LOC100800696 (mitochondrial processing peptidase) in Glycine max

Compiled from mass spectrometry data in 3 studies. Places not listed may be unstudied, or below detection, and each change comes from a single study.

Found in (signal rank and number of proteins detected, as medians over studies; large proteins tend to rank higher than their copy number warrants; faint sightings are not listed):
- root: rank 1200 of 5500 (1 study)
- leaf: rank 2800 of 7200 (1 study)
- radicle: rank 2100 of 3100 (1 study)